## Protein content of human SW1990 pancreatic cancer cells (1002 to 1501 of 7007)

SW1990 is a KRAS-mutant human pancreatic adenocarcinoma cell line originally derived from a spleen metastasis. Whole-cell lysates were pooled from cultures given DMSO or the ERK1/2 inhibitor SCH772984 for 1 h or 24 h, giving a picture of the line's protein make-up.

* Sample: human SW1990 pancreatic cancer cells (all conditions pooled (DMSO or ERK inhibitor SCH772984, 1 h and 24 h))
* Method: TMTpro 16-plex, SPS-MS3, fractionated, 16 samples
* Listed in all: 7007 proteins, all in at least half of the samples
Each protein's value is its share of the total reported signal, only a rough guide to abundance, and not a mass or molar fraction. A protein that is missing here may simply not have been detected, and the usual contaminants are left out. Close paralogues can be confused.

| rank | gene | protein id | abundance (ppm) |
| --- | --- | --- | --- |
| 1002 | NDUFA8 | P51970 | 170 |
| 1003 | DUT | P33316 | 170 |
| 1004 | OAS3 | Q9Y6K5 | 170 |
| 1005 | PPID | Q08752 | 170 |
| 1006 | CHERP | Q8IWX8 | 170 |
| 1007 | NRBP1 | Q9UHY1 | 170 |
| 1008 | IDH2 | P48735 | 170 |
| 1009 | SF3B6 | Q9Y3B4 | 170 |
| 1010 | DECR1 | Q16698 | 170 |
| 1011 | S100A13 | Q99584 | 170 |
| 1012 | RANBP3 | Q9H6Z4 | 170 |
| 1013 | SDCBP | O00560 | 170 |
| 1014 | ETHE1 | O95571 | 170 |
| 1015 | SAE1 | Q9UBE0 | 170 |
| 1016 | ELOC | Q15369 | 170 |
| 1017 | ECHS1 | P30084 | 170 |
| 1018 | HMGN2 | P05204 | 170 |
| 1019 | ZW10 | O43264 | 170 |
| 1020 | SYAP1 | Q96A49 | 170 |
| 1021 | UQCRB | P14927 | 170 |
| 1022 | USP7 | Q93009 | 170 |
| 1023 | EIF4E | P06730 | 170 |
| 1024 | PGRMC1 | O00264 | 170 |
| 1025 | RAB11A | P62491 | 170 |
| 1026 | CFDP1 | Q9UEE9 | 170 |
| 1027 | EXOSC10 | Q01780 | 170 |
| 1028 | GEMIN5 | Q8TEQ6 | 170 |
| 1029 | ELOB | Q15370 | 170 |
| 1030 | CTNNB1 | P35222 | 170 |
| 1031 | HSD17B11 | Q8NBQ5 | 170 |
| 1032 | PABPC4 | Q13310 | 170 |
| 1033 | CPSF6 | Q16630 | 170 |
| 1034 | CAPZA2 | P47755 | 170 |
| 1035 | CDK6 | Q00534 | 170 |
| 1036 | NUP50 | Q9UKX7 | 170 |
| 1037 | MISP | Q8IVT2 | 170 |
| 1038 | DDX24 | Q9GZR7 | 170 |
| 1039 | HNRNPUL1 | Q9BUJ2 | 170 |
| 1040 | BCAM | P50895 | 170 |
| 1041 | DNAJC7 | Q99615 | 170 |
| 1042 | GBF1 | Q92538 | 170 |
| 1043 | NUCB1 | Q02818 | 170 |
| 1044 | ATP6V1A | P38606 | 170 |
| 1045 | RAI14 | Q9P0K7 | 170 |
| 1046 | PREP | P48147 | 170 |
| 1047 | SSR1 | P43307 | 170 |
| 1048 | ERP44 | Q9BS26 | 170 |
| 1049 | NARS1 | O43776 | 170 |
| 1050 | BAX | Q07812 | 170 |
| 1051 | UGP2 | Q16851 | 160 |
| 1052 | LAMB1 | P07942 | 160 |
| 1053 | BCAT1 | P54687 | 160 |
| 1054 | NAA10 | P41227 | 160 |
| 1055 | TES | Q9UGI8 | 160 |
| 1056 | NANS | Q9NR45 | 160 |
| 1057 | DCTN1 | Q14203 | 160 |
| 1058 | EDC4 | Q6P2E9 | 160 |
| 1059 | DDX27 | Q96GQ7 | 160 |
| 1060 | RAP1GDS1 | P52306 | 160 |
| 1061 | ITPR3 | Q14573 | 160 |
| 1062 | RAB3GAP2 | Q9H2M9 | 160 |
| 1063 | MSH2 | P43246 | 160 |
| 1064 | PSMD7 | P51665 | 160 |
| 1065 | FTH1 | P02794 | 160 |
| 1066 | DNAJA1 | P31689 | 160 |
| 1067 | ARHGEF2 | Q92974 | 160 |
| 1068 | RAB5C | P51148 | 160 |
| 1069 | GOLGA3 | Q08378 | 160 |
| 1070 | PKP2 | Q99959 | 160 |
| 1071 | CCDC124 | Q96CT7 | 160 |
| 1072 | TUBG1/TUBG2 | P23258 | 160 |
| 1073 | STK10 | O94804 | 160 |
| 1074 | TCERG1 | O14776 | 160 |
| 1075 | MAP1S | Q66K74 | 160 |
| 1076 | COPZ1 | P61923 | 160 |
| 1077 | VPS26A | O75436 | 160 |
| 1078 | AP3D1 | O14617 | 160 |
| 1079 | PRPF4 | O43172 | 160 |
| 1080 | CUL3 | Q13618 | 160 |
| 1081 | PRMT5 | O14744 | 160 |
| 1082 | MTA2 | O94776 | 160 |
| 1083 | SQSTM1 | Q13501 | 160 |
| 1084 | KIAA1671 | Q9BY89 | 160 |
| 1085 | GLRX3 | O76003 | 160 |
| 1086 | ITPA | Q9BY32 | 160 |
| 1087 | WASHC2A | Q641Q2 | 160 |
| 1088 | MBNL1 | Q9NR56 | 160 |
| 1089 | MCM7 | P33993 | 160 |
| 1090 | ITGA2 | P17301 | 160 |
| 1091 | DYNC1LI1 | Q9Y6G9 | 160 |
| 1092 | HEATR1 | Q9H583 | 160 |
| 1093 | LAMC2 | Q13753 | 160 |
| 1094 | RPL34 | P49207 | 160 |
| 1095 | CAB39 | Q9Y376 | 160 |
| 1096 | MYH10 | P35580 | 160 |
| 1097 | SARS1 | P49591 | 160 |
| 1098 | TMEM109 | Q9BVC6 | 160 |
| 1099 | SEC63 | Q9UGP8 | 160 |
| 1100 | TMX1 | Q9H3N1 | 160 |
| 1101 | LONP1 | P36776 | 160 |
| 1102 | NIFK | Q9BYG3 | 160 |
| 1103 | CUL4A | Q13619 | 160 |
| 1104 | SDHB | P21912 | 160 |
| 1105 | CUTA | O60888 | 160 |
| 1106 | PHB2 | Q99623 | 160 |
| 1107 | EIF1 | P41567 | 150 |
| 1108 | SRPRA | P08240 | 150 |
| 1109 | STAU1 | O95793 | 150 |
| 1110 | TUBB2B | Q9BVA1 | 150 |
| 1111 | RRP12 | Q5JTH9 | 150 |
| 1112 | GTPBP4 | Q9BZE4 | 150 |
| 1113 | SNRPD2 | P62316 | 150 |
| 1114 | CAT | P04040 | 150 |
| 1115 | GET3 | O43681 | 150 |
| 1116 | OAS2 | P29728 | 150 |
| 1117 | SF1 | Q15637 | 150 |
| 1118 | SEC24D | O94855 | 150 |
| 1119 | ARFGAP3 | Q9NP61 | 150 |
| 1120 | GNG12 | Q9UBI6 | 150 |
| 1121 | AKAP12 | Q02952 | 150 |
| 1122 | CYRIB | Q9NUQ9 | 150 |
| 1123 | ATP1B3 | P54709 | 150 |
| 1124 | ATP5PO | P48047 | 150 |
| 1125 | HSPA4L | O95757 | 150 |
| 1126 | NUP214 | P35658 | 150 |
| 1127 | PDHA1 | P08559 | 150 |
| 1128 | BRD4 | O60885 | 150 |
| 1129 | DIS3 | Q9Y2L1 | 150 |
| 1130 | PLCG1 | P19174 | 150 |
| 1131 | CHMP4B | Q9H444 | 150 |
| 1132 | THBS1 | P07996 | 150 |
| 1133 | PUM3 | Q15397 | 150 |
| 1134 | AHCYL1 | O43865 | 150 |
| 1135 | OAS1 | P00973 | 150 |
| 1136 | PSMD14 | O00487 | 150 |
| 1137 | ETFA | P13804 | 150 |
| 1138 | KHDRBS1 | Q07666 | 150 |
| 1139 | PGM2 | Q96G03 | 150 |
| 1140 | CENPF | P49454 | 150 |
| 1141 | PLAA | Q9Y263 | 150 |
| 1142 | FTSJ3 | Q8IY81 | 150 |
| 1143 | RASA1 | P20936 | 150 |
| 1144 | ARPC1B | O15143 | 150 |
| 1145 | YME1L1 | Q96TA2 | 150 |
| 1146 | PSMD5 | Q16401 | 150 |
| 1147 | NUP133 | Q8WUM0 | 150 |
| 1148 | PDHB | P11177 | 150 |
| 1149 | CTPS1 | P17812 | 150 |
| 1150 | PAPSS2 | O95340 | 150 |
| 1151 | DTX3L | Q8TDB6 | 150 |
| 1152 | PRPS2 | P11908 | 150 |
| 1153 | CMPK1 | P30085 | 150 |
| 1154 | ARF6 | P62330 | 150 |
| 1155 | MAP2K2 | P36507 | 150 |
| 1156 | AK2 | P54819 | 150 |
| 1157 | RBM26 | Q5T8P6 | 150 |
| 1158 | CLINT1 | Q14677 | 150 |
| 1159 | UQCRC2 | P22695 | 150 |
| 1160 | KPNA6 | O60684 | 150 |
| 1161 | PACSIN2 | Q9UNF0 | 150 |
| 1162 | TSN | Q15631 | 150 |
| 1163 | YLPM1 | P49750 | 150 |
| 1164 | RAE1 | P78406 | 150 |
| 1165 | RAB3GAP1 | Q15042 | 150 |
| 1166 | C1QBP | Q07021 | 150 |
| 1167 | SYMPK | Q92797 | 150 |
| 1168 | GFUS | Q13630 | 150 |
| 1169 | TWF2 | Q6IBS0 | 150 |
| 1170 | POLDIP3 | Q9BY77 | 150 |
| 1171 | XPO7 | Q9UIA9 | 150 |
| 1172 | CORO1A | P31146 | 140 |
| 1173 | PFDN5 | Q99471 | 140 |
| 1174 | OAT | P04181 | 140 |
| 1175 | SUB1 | P53999 | 140 |
| 1176 | HLA-DRA | P01903 | 140 |
| 1177 | U2SURP | O15042 | 140 |
| 1178 | EPS8L2 | Q9H6S3 | 140 |
| 1179 | INPP4B | O15327 | 140 |
| 1180 | LAMA5 | O15230 | 140 |
| 1181 | WDR43 | Q15061 | 140 |
| 1182 | KATNIP | O60303 | 140 |
| 1183 | DBN1 | Q16643 | 140 |
| 1184 | LUZP1 | Q86V48 | 140 |
| 1185 | UCHL5 | Q9Y5K5 | 140 |
| 1186 | RPN2 | P04844 | 140 |
| 1187 | ACOT1/ACOT2 | Q86TX2 | 140 |
| 1188 | SLC7A1 | P30825 | 140 |
| 1189 | POLRMT | O00411 | 140 |
| 1190 | RPA1 | P27694 | 140 |
| 1191 | TOR1AIP1 | Q5JTV8 | 140 |
| 1192 | USP9X | Q93008 | 140 |
| 1193 | SART1 | O43290 | 140 |
| 1194 | RAD21 | O60216 | 140 |
| 1195 | DDX60 | Q8IY21 | 140 |
| 1196 | NDUFA9 | Q16795 | 140 |
| 1197 | NSFL1C | Q9UNZ2 | 140 |
| 1198 | FAM3C | Q92520 | 140 |
| 1199 | COX7A2 | P14406 | 140 |
| 1200 | RRM2 | P31350 | 140 |
| 1201 | PTPN12 | Q05209 | 140 |
| 1202 | SRP14 | P37108 | 140 |
| 1203 | RPAP3 | Q9H6T3 | 140 |
| 1204 | NSDHL | Q15738 | 140 |
| 1205 | RAPH1 | Q70E73 | 140 |
| 1206 | BIN1 | O00499 | 140 |
| 1207 | PPM1G | O15355 | 140 |
| 1208 | PFN2 | P35080 | 140 |
| 1209 | LMAN2 | Q12907 | 140 |
| 1210 | PPP1R18 | Q6NYC8 | 140 |
| 1211 | GNB1 | P62873 | 140 |
| 1212 | GPRC5A | Q8NFJ5 | 140 |
| 1213 | HMOX2 | P30519 | 140 |
| 1214 | PC | P11498 | 140 |
| 1215 | PKP3 | Q9Y446 | 140 |
| 1216 | ILVBL | A1L0T0 | 140 |
| 1217 | THOP1 | P52888 | 140 |
| 1218 | DLD | P09622 | 140 |
| 1219 | MUC5AC | P98088 | 140 |
| 1220 | RPL8 | P62917 | 140 |
| 1221 | NDUFV2 | P19404 | 140 |
| 1222 | RIF1 | Q5UIP0 | 140 |
| 1223 | LCN2 | P80188 | 140 |
| 1224 | NAPRT | Q6XQN6 | 140 |
| 1225 | PLS1 | Q14651 | 140 |
| 1226 | PARVA | Q9NVD7 | 140 |
| 1227 | MRTO4 | Q9UKD2 | 140 |
| 1228 | SLC38A2 | Q96QD8 | 140 |
| 1229 | RALB | P11234 | 140 |
| 1230 | EWSR1 | Q01844 | 140 |
| 1231 | MT-CO2 | P00403 | 140 |
| 1232 | TNS3 | Q68CZ2 | 140 |
| 1233 | IGF2R | P11717 | 140 |
| 1234 | AP1G1 | O43747 | 140 |
| 1235 | EIF3F | O00303 | 140 |
| 1236 | POR | P16435 | 140 |
| 1237 | SLC25A13 | Q9UJS0 | 140 |
| 1238 | RBM12 | Q9NTZ6 | 140 |
| 1239 | SRSF4 | Q08170 | 140 |
| 1240 | RIGI | O95786 | 130 |
| 1241 | RPL27A | P46776 | 130 |
| 1242 | DOCK5 | Q9H7D0 | 130 |
| 1243 | BAG2 | O95816 | 130 |
| 1244 | GSN | P06396 | 130 |
| 1245 | ATXN2L | Q8WWM7 | 130 |
| 1246 | LUC7L2 | Q9Y383 | 130 |
| 1247 | RBM27 | Q9P2N5 | 130 |
| 1248 | CDH1 | P12830 | 130 |
| 1249 | PDXK | O00764 | 130 |
| 1250 | SLC25A24 | Q6NUK1 | 130 |
| 1251 | EIF4A2 | Q14240 | 130 |
| 1252 | TBL1XR1 | Q9BZK7 | 130 |
| 1253 | TRMT10C | Q7L0Y3 | 130 |
| 1254 | SEC16A | O15027 | 130 |
| 1255 | RBM25 | P49756 | 130 |
| 1256 | PCM1 | Q15154 | 130 |
| 1257 | RPL14 | P50914 | 130 |
| 1258 | PGM3 | O95394 | 130 |
| 1259 | LYAR | Q9NX58 | 130 |
| 1260 | CFL2 | Q9Y281 | 130 |
| 1261 | CCAR1 | Q8IX12 | 130 |
| 1262 | ISYNA1 | Q9NPH2 | 130 |
| 1263 | MOB1B | Q7L9L4 | 130 |
| 1264 | RABGAP1 | Q9Y3P9 | 130 |
| 1265 | LAMC1 | P11047 | 130 |
| 1266 | POLR2B | P30876 | 130 |
| 1267 | CSTF2T | Q9H0L4 | 130 |
| 1268 | XRN2 | Q9H0D6 | 130 |
| 1269 | SULT1A4/SULT1A3 | P0DMN0 | 130 |
| 1270 | PFDN1 | O60925 | 130 |
| 1271 | HSD17B12 | Q53GQ0 | 130 |
| 1272 | TMEM214 | Q6NUQ4 | 130 |
| 1273 | TOMM22 | Q9NS69 | 130 |
| 1274 | TBC1D2 | Q9BYX2 | 130 |
| 1275 | CEBPZ | Q03701 | 130 |
| 1276 | LAMP1 | P11279 | 130 |
| 1277 | PLPBP | O94903 | 130 |
| 1278 | ATP6V1C1 | P21283 | 130 |
| 1279 | SF3A2 | Q15428 | 130 |
| 1280 | PCNP | Q8WW12 | 130 |
| 1281 | ARFGAP1 | Q8N6T3 | 130 |
| 1282 | SPCS3 | P61009 | 130 |
| 1283 | TP53BP1 | Q12888 | 130 |
| 1284 | HNRNPH2 | P55795 | 130 |
| 1285 | LPP | Q93052 | 130 |
| 1286 | PPA2 | Q9H2U2 | 130 |
| 1287 | PML | P29590 | 130 |
| 1288 | AP2A2 | O94973 | 130 |
| 1289 | EPHA2 | P29317 | 130 |
| 1290 | ADSL | P30566 | 130 |
| 1291 | ADNP | Q9H2P0 | 130 |
| 1292 | PPP2R5D | Q14738 | 130 |
| 1293 | MLEC | Q14165 | 130 |
| 1294 | METAP1 | P53582 | 130 |
| 1295 | ACTL6A | O96019 | 130 |
| 1296 | DPP9 | Q86TI2 | 130 |
| 1297 | PCYOX1 | Q9UHG3 | 130 |
| 1298 | ENO2 | P09104 | 130 |
| 1299 | XPOT | O43592 | 130 |
| 1300 | MAGED2 | Q9UNF1 | 130 |
| 1301 | ZC3H18 | Q86VM9 | 130 |
| 1302 | TBCD | Q9BTW9 | 130 |
| 1303 | UBFD1 | O14562 | 130 |
| 1304 | UMPS | P11172 | 130 |
| 1305 | SMARCA4 | P51532 | 130 |
| 1306 | BTF3 | P20290 | 130 |
| 1307 | NCOR2 | Q9Y618 | 120 |
| 1308 | LRRC47 | Q8N1G4 | 120 |
| 1309 | RBM28 | Q9NW13 | 120 |
| 1310 | VWA8 | A3KMH1 | 120 |
| 1311 | ZC3HAV1 | Q7Z2W4 | 120 |
| 1312 | PEA15 | Q15121 | 120 |
| 1313 | UBQLN4 | Q9NRR5 | 120 |
| 1314 | CD109 | Q6YHK3 | 120 |
| 1315 | HIBADH | P31937 | 120 |
| 1316 | PES1 | O00541 | 120 |
| 1317 | SEC23IP | Q9Y6Y8 | 120 |
| 1318 | RPRD1B | Q9NQG5 | 120 |
| 1319 | ERLIN2 | O94905 | 120 |
| 1320 | HELZ2 | Q9BYK8 | 120 |
| 1321 | WDR11 | Q9BZH6 | 120 |
| 1322 | RPS15A | P62244 | 120 |
| 1323 | APRT | P07741 | 120 |
| 1324 | LIG1 | P18858 | 120 |
| 1325 | ZFR | Q96KR1 | 120 |
| 1326 | PMPCB | O75439 | 120 |
| 1327 | CLPX | O76031 | 120 |
| 1328 | FKBP10 | Q96AY3 | 120 |
| 1329 | TOMM34 | Q15785 | 120 |
| 1330 | PITPNB | P48739 | 120 |
| 1331 | FKBP8 | Q14318 | 120 |
| 1332 | GRWD1 | Q9BQ67 | 120 |
| 1333 | MAGI1 | Q96QZ7 | 120 |
| 1334 | PRRC1 | Q96M27 | 120 |
| 1335 | ARPC3 | O15145 | 120 |
| 1336 | NDUFB10 | O96000 | 120 |
| 1337 | CARM1 | Q86X55 | 120 |
| 1338 | CDK11B | P21127 | 120 |
| 1339 | UBE2I | P63279 | 120 |
| 1340 | TECR | Q9NZ01 | 120 |
| 1341 | RDH11 | Q8TC12 | 120 |
| 1342 | MAP7D1 | Q3KQU3 | 120 |
| 1343 | ANXA7 | P20073 | 120 |
| 1344 | SART3 | Q15020 | 120 |
| 1345 | UBXN1 | Q04323 | 120 |
| 1346 | WDHD1 | O75717 | 120 |
| 1347 | POLR2A | P24928 | 120 |
| 1348 | PDS5A | Q29RF7 | 120 |
| 1349 | RUFY1 | Q96T51 | 120 |
| 1350 | ILK | Q13418 | 120 |
| 1351 | ITGAV | P06756 | 120 |
| 1352 | PODXL | O00592 | 120 |
| 1353 | PPP2CA | P67775 | 120 |
| 1354 | CZIB | Q9NWV4 | 120 |
| 1355 | PSPC1 | Q8WXF1 | 120 |
| 1356 | AP3S1 | Q92572 | 120 |
| 1357 | NHERF2 | Q15599 | 120 |
| 1358 | DDX19A | Q9NUU7 | 120 |
| 1359 | SF3A3 | Q12874 | 120 |
| 1360 | GPX4 | P36969 | 120 |
| 1361 | KIF3B | O15066 | 120 |
| 1362 | PTTG1IP | P53801 | 120 |
| 1363 | CIT | O14578 | 120 |
| 1364 | COPS2 | P61201 | 120 |
| 1365 | AP1M1 | Q9BXS5 | 120 |
| 1366 | GMFB | P60983 | 120 |
| 1367 | OGFR | Q9NZT2 | 120 |
| 1368 | LSM14A | Q8ND56 | 120 |
| 1369 | ATAD3A | Q9NVI7 | 120 |
| 1370 | ATG3 | Q9NT62 | 120 |
| 1371 | PTPN11 | Q06124 | 120 |
| 1372 | ABCC1 | P33527 | 120 |
| 1373 | PRKAR2A | P13861 | 120 |
| 1374 | SLC25A3 | Q00325 | 120 |
| 1375 | UBXN4 | Q92575 | 120 |
| 1376 | RPL36A | P83881 | 120 |
| 1377 | NT5C3A | Q9H0P0 | 120 |
| 1378 | RALA | P11233 | 120 |
| 1379 | BLVRA | P53004 | 120 |
| 1380 | TJP2 | Q9UDY2 | 120 |
| 1381 | WBP11 | Q9Y2W2 | 120 |
| 1382 | PPME1 | Q9Y570 | 120 |
| 1383 | GNPDA1 | P46926 | 120 |
| 1384 | TBCA | O75347 | 120 |
| 1385 | PSMB1 | P20618 | 120 |
| 1386 | RNPS1 | Q15287 | 120 |
| 1387 | NUP54 | Q7Z3B4 | 120 |
| 1388 | DTYMK | P23919 | 110 |
| 1389 | ASS1 | P00966 | 110 |
| 1390 | CD81 | P60033 | 110 |
| 1391 | MVB12A | Q96EY5 | 110 |
| 1392 | BAG3 | O95817 | 110 |
| 1393 | NCAPH | Q15003 | 110 |
| 1394 | TBCB | Q99426 | 110 |
| 1395 | SLIRP | Q9GZT3 | 110 |
| 1396 | NOC3L | Q8WTT2 | 110 |
| 1397 | GTF2F2 | P13984 | 110 |
| 1398 | NCAPG | Q9BPX3 | 110 |
| 1399 | RPS28 | P62857 | 110 |
| 1400 | C11orf54 | Q9H0W9 | 110 |
| 1401 | CLTCL1 | P53675 | 110 |
| 1402 | NHP2 | Q9NX24 | 110 |
| 1403 | TCEA1 | P23193 | 110 |
| 1404 | NUP155 | O75694 | 110 |
| 1405 | PFAS | O15067 | 110 |
| 1406 | SEPTIN10 | Q9P0V9 | 110 |
| 1407 | CUL2 | Q13617 | 110 |
| 1408 | ZC3H14 | Q6PJT7 | 110 |
| 1409 | PKN1 | Q16512 | 110 |
| 1410 | GTPBP1 | O00178 | 110 |
| 1411 | SNRPC | P09234 | 110 |
| 1412 | GATD3 | P0DPI2 | 110 |
| 1413 | PHLDB2 | Q86SQ0 | 110 |
| 1414 | NIBAN1 | Q9BZQ8 | 110 |
| 1415 | HGS | O14964 | 110 |
| 1416 | ZNF207 | O43670 | 110 |
| 1417 | SRRM1 | Q8IYB3 | 110 |
| 1418 | SRSF9 | Q13242 | 110 |
| 1419 | COPS3 | Q9UNS2 | 110 |
| 1420 | PARP9 | Q8IXQ6 | 110 |
| 1421 | MRPL11 | Q9Y3B7 | 110 |
| 1422 | UBTF | P17480 | 110 |
| 1423 | HP1BP3 | Q5SSJ5 | 110 |
| 1424 | KIF11 | P52732 | 110 |
| 1425 | ECI1 | P42126 | 110 |
| 1426 | G3BP2 | Q9UN86 | 110 |
| 1427 | TM9SF4 | Q92544 | 110 |
| 1428 | GCLC | P48506 | 110 |
| 1429 | FAF2 | Q96CS3 | 110 |
| 1430 | KRR1 | Q13601 | 110 |
| 1431 | PDCD5 | O14737 | 110 |
| 1432 | GSR | P00390 | 110 |
| 1433 | ATP6V1E1 | P36543 | 110 |
| 1434 | EPS15 | P42566 | 110 |
| 1435 | PTRH2 | Q9Y3E5 | 110 |
| 1436 | FLOT1 | O75955 | 110 |
| 1437 | AK3 | Q9UIJ7 | 110 |
| 1438 | HLA-DRB1 | P01911 | 110 |
| 1439 | FARSA | Q9Y285 | 110 |
| 1440 | ATL3 | Q6DD88 | 110 |
| 1441 | TIMP3 | P35625 | 110 |
| 1442 | DLGAP5 | Q15398 | 110 |
| 1443 | RAB14 | P61106 | 110 |
| 1444 | SGTA | O43765 | 110 |
| 1445 | ADAM9 | Q13443 | 110 |
| 1446 | RELA | Q04206 | 110 |
| 1447 | UFL1 | O94874 | 110 |
| 1448 | GAPVD1 | Q14C86 | 110 |
| 1449 | PDAP1 | Q13442 | 110 |
| 1450 | PTPA | Q15257 | 110 |
| 1451 | BCLAF1 | Q9NYF8 | 110 |
| 1452 | VAMP5 | O95183 | 110 |
| 1453 | MPHOSPH10 | O00566 | 110 |
| 1454 | GNAS | Q5JWF2 | 110 |
| 1455 | ARFGAP2 | Q8N6H7 | 110 |
| 1456 | FUBP3 | Q96I24 | 110 |
| 1457 | ACAD9 | Q9H845 | 110 |
| 1458 | VPS29 | Q9UBQ0 | 110 |
| 1459 | PALLD | Q8WX93 | 110 |
| 1460 | USP24 | Q9UPU5 | 110 |
| 1461 | ABHD10 | Q9NUJ1 | 110 |
| 1462 | TXLNA | P40222 | 110 |
| 1463 | LSS | P48449 | 110 |
| 1464 | YBX3 | P16989 | 110 |
| 1465 | RSF1 | Q96T23 | 110 |
| 1466 | DAP3 | P51398 | 110 |
| 1467 | PTPN23 | Q9H3S7 | 110 |
| 1468 | STXBP2 | Q15833 | 110 |
| 1469 | NUDCD1 | Q96RS6 | 110 |
| 1470 | COX6B1 | P14854 | 110 |
| 1471 | SMU1 | Q2TAY7 | 110 |
| 1472 | RPL35 | P42766 | 110 |
| 1473 | SEC23A | Q15436 | 110 |
| 1474 | CELF1 | Q92879 | 100 |
| 1475 | PPP1R13L | Q8WUF5 | 100 |
| 1476 | PRDX4 | Q13162 | 100 |
| 1477 | AKR7A2 | O43488 | 100 |
| 1478 | SLC7A5 | Q01650 | 100 |
| 1479 | RPS14 | P62263 | 100 |
| 1480 | NUP107 | P57740 | 100 |
| 1481 | SIPA1L3 | O60292 | 100 |
| 1482 | ARHGEF7 | Q14155 | 100 |
| 1483 | PSMB2 | P49721 | 100 |
| 1484 | SPTLC2 | O15270 | 100 |
| 1485 | HCCS | P53701 | 100 |
| 1486 | SNRPB2 | P08579 | 100 |
| 1487 | JPT2 | Q9H910 | 100 |
| 1488 | EPS15L1 | Q9UBC2 | 100 |
| 1489 | SNRPG/SNRPGP15 | P62308 | 100 |
| 1490 | NLN | Q9BYT8 | 100 |
| 1491 | EML2 | O95834 | 100 |
| 1492 | NFKB2 | Q00653 | 100 |
| 1493 | SRSF3 | P84103 | 100 |
| 1494 | PFKM | P08237 | 100 |
| 1495 | TWF1 | Q12792 | 100 |
| 1496 | FDFT1 | P37268 | 100 |
| 1497 | USP39 | Q53GS9 | 100 |
| 1498 | SORD | Q00796 | 100 |
| 1499 | METAP2 | P50579 | 100 |
| 1500 | AFG3L2 | Q9Y4W6 | 100 |
| 1501 | SNRPD3 | P62318 | 100 |